actg1, Actin, cytoplasmic 2 in Xenopus tropicalis

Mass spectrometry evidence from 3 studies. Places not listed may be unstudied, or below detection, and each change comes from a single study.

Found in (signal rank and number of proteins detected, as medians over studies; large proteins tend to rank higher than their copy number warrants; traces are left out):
* embryo	#7 of 1900 (1 study)
* back skin	#150 of 2100 (1 study)
* toe tip	#240 of 2300 (1 study)
* toe tip with claw	#320 of 2100 (1 study)

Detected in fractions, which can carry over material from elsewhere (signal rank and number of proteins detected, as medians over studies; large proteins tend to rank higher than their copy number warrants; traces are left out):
* skin, stratum corneum	#12 of 1200 (1 study)

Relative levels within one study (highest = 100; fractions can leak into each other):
* back skin 100, toe tip 47, toe tip with claw 35

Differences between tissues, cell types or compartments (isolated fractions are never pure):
* Xenopus tropicalis; clawed inner toe tips vs back skin: 2.4x lower (n=3)